# Homo sapiens SERTAD2 (SERTA domain-containing protein 2)

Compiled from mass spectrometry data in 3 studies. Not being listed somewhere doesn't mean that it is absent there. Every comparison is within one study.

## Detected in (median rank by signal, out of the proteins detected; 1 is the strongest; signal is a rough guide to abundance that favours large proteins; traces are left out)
SiHa cells: no. 850 of 1400 (1 study)
HEK293 cells: no. 6700 of 11000 (1 study)

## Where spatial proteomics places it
nucleus: NCI-H2009 cells